Phe-Pro

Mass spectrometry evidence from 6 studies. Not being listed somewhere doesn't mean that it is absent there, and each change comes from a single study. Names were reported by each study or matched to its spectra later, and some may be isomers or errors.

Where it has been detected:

  urine (Homo sapiens) [2 studies]
  jejunum lumen (Homo sapiens) [1 study]
  liver (Macaca fascicularis) [1 study]
  hepatic portal vein serum (Macaca fascicularis) [1 study]
  cecal contents (Mus musculus) [1 study]
  cecal contents (Mus musculus with Eggerthella lenta) [1 study]
  large intestine contents (Mus musculus) [1 study]
  large intestine contents (Mus musculus with Eggerthella lenta) [1 study]
  small intestine contents (Mus musculus) [1 study]
  small intestine contents (Mus musculus with Eggerthella lenta) [1 study]
  gill (Palaemon serratus) [1 study]
  hepatopancreas (Palaemon serratus) [1 study]